## Uncharacterized protein (Tc00.1047053509627.40), Trypanosoma cruzi

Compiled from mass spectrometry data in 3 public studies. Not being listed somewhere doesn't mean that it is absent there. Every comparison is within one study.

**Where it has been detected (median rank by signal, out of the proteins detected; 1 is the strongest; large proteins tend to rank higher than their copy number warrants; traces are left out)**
- epimastigotes  no. 910 of 7500 (1 study)
- cultured cells  no. 570 of 1900 (1 study)
- trypomastigotes  no. 850 of 3400 (1 study)
- amastigotes  no. 1000 of 4700 (1 study)
- cultured cells  no. 1400 of 2600 (2 studies, 870 to 1900)
- cultured cells (Trypanosoma cruzi with Rattus norvegicus)  no. 1600 of 3100 (1 study)

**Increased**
- metacyclic trypomastigotes vs epimastigotes — Trypanosoma cruzi Sylvio X10 metacyclic trypomastigotes purified from culture vs Trypanosoma cruzi Sylvio X10 epimastigotes from axenic culture — 1.7-fold (n=4)